== Crtac1 (Cartilage acidic protein 1) in Rattus norvegicus ==

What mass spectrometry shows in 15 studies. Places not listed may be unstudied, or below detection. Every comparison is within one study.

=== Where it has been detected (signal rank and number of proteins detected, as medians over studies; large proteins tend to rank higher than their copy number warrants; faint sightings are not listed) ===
* cerebrospinal fluid | #80 of 730 (2 studies, 56 to 100)
* nucleus accumbens | #2300 of 5900 (2 studies, 2100 to 2600)
* frontal cortex | #2500 of 5800 (2 studies, 1600 to 3300)
* hippocampus | #2300 of 4800 (7 studies, 1400 to 2500)
* medial prefrontal cortex | #2500 of 4500 (1 study)
* medial amygdala | #2500 of 4500 (1 study)

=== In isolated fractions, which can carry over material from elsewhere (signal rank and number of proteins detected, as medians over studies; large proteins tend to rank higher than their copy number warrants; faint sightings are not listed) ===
* brain, synaptic vesicles | #940 of 3200 (1 study)

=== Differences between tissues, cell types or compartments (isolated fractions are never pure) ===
* synaptic vesicle fraction vs synaptosome fraction, in Rattus norvegicus brain: 2.3-fold higher (n=3)